## PFKM – ATP-dependent 6-phosphofructokinase in Chlorocebus sabaeus

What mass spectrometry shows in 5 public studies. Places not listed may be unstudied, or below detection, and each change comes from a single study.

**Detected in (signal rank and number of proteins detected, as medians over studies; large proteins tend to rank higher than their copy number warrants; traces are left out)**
- Vero E6 cells (Chlorocebus sabaeus with Severe acute respiratory syndrome coronavirus 2) — #600 of 4300 (4 studies, 310 to 1000)
- Vero E6 cells — #800 of 5100 (2 studies, 380 to 1200)
- COS-7 cells — #1200 of 7900 (1 study)